## CKM, Uncharacterized protein, Cavia porcellus

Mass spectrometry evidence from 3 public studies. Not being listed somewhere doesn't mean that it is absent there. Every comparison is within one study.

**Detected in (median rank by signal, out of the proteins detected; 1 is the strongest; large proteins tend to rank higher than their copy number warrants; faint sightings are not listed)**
- cochlea | rank 53 of 1300 (1 study)
- sclera | rank 470 of 6100 (1 study)
- choroid | rank 760 of 6700 (1 study)
- retina | rank 2300 of 6600 (1 study)

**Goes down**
- aortic constriction plus isoproterenol heart failure vs sham control — left ventricle free wall of guinea pig hearts — 1.6x (n=4)

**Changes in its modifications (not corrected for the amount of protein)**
- S372 phosphorylation (XP_003464625.1): aortic constriction plus isoproterenol heart failure vs sham control — left ventricle free wall of guinea pig hearts — 1.3x higher (n=4)
- S40 phosphorylation (XP_003464625.1): aortic constriction plus isoproterenol heart failure vs sham control — left ventricle free wall of guinea pig hearts — 1.4x lower (n=4)